## Mouse colon in DSS colitis: 5-ASA dosed at ZT14 versus vehicle

5-aminosalicylic acid (5-ASA, mesalazine) is a first-line anti-inflammatory drug for ulcerative colitis that acts locally on the colonic mucosa. Male mice received 3% DSS in drinking water for 7 days followed by 4 days of plain water, with daily oral 5-ASA at 0.5 g/kg given at ZT14 (two hours after lights off, early in the active phase of nocturnal mice) or vehicle. Whole colon was taken on day 11.

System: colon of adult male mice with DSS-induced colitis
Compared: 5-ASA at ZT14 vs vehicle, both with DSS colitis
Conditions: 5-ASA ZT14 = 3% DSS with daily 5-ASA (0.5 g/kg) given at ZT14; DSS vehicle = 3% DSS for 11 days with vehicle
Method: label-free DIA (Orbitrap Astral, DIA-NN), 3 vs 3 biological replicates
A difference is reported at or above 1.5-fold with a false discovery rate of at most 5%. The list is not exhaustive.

Of 7281 proteins compared, none was higher and 1 lower in “5-ASA ZT14” than in “DSS vehicle”.

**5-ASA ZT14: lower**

| Symbol | Fold |
| --- | --- |
| Psmd10 | 4.3x |

Psmd10 (gankyrin), a chaperone that assists assembly of the 26S proteasome regulatory particle, was lower with 5-ASA given at ZT14. This single change should be treated as preliminary until confirmed by another method.